== PDX1 (Pancreas/duodenum homeobox protein 1) in Homo sapiens ==

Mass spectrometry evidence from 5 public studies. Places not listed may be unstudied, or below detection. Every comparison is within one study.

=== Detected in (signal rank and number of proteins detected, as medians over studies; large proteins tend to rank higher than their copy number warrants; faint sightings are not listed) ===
• jejunal enterocytes [rank 3000 of 6200 (1 study)]
• jejunal mucosa [rank 4400 of 6400 (1 study)]
• jejunal enteroids [rank 4700 of 6700 (1 study)]
• 1321N1 cells [rank 6500 of 11000 (1 study)]

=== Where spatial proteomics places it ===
• nucleus [NCI-H727 cells]

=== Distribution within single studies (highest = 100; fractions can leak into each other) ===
• CCRF-SB cells 100, RPMI-8402 cells 10, HPB-ALL cells 5, COG-LL-319h cells 5, down to COG-LL-332h cells 4

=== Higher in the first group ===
• human jejunal enteroids derived from adult stem cells; basal-out suspension culture vs Matrigel culture, both in differentiation medium for 6 days: 3-fold (n=4)
• human jejunal enteroids derived from adult stem cells; apical-out suspension culture vs Matrigel culture, both in differentiation medium for 6 days: 2.1-fold (n=4)

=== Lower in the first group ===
• human Huh7 hepatoma cells; 10 mM FAC vs untreated: 1.6-fold (n=4)
• human Huh7 hepatoma cells; 10 mM FAC with copper vs untreated: 2-fold (n=4)